gmhA, Phosphoheptose isomerase in Pseudomonas aeruginosa [Q9HVZ0]

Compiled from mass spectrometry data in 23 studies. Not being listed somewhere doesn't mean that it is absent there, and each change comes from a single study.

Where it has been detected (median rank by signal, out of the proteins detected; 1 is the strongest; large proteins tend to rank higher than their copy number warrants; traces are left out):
- pellicle biofilm | no. 430 of 1800 (1 study)
- cultured cells (Pseudomonas aeruginosa with Pseudomonas phage WCHPA-P1) | no. 730 of 3400 (1 study)
- cultured cells | no. 670 of 2700 (19 studies, middle half 380 to 980)
- intracellular in epithelial cells (Pseudomonas aeruginosa with Homo sapiens) | no. 1100 of 4200 (1 study)
- cultured cells (Pseudomonas aeruginosa with Pseudomonas phage phiKZ) | no. 980 of 3000 (2 studies, 840 to 1100)

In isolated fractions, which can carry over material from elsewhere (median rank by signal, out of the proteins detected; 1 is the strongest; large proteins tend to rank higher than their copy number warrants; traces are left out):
- cultured cells, soluble fraction | no. 330 of 2200 (1 study)

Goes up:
- Pseudomonas aeruginosa PA14 liquid cultures; 3 h vs 1 h of growth: 1.5-fold (n=4)

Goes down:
- Pseudomonas aeruginosa clinical isolate LESB58 grown in cation-adjusted Mueller-Hinton broth; carbenicillin (4 h) vs untreated 4 h control: 1.8-fold (n=4)